# Alpha-1-antiproteinase S-1 (Q07298), Oryctolagus cuniculus

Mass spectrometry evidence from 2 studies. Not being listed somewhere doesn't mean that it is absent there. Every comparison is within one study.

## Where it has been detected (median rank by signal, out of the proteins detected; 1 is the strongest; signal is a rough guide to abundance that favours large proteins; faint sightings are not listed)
seminal plasma	rank 80 of 460 (1 study)

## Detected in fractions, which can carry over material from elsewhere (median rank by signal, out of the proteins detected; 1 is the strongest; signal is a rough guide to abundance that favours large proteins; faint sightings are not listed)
blood serum, depleted of abundant proteins	rank 37 of 310 (1 study)
blood serum, depleted of abundant proteins (Oryctolagus cuniculus with Schistosoma japonicum)	rank 38 of 280 (1 study)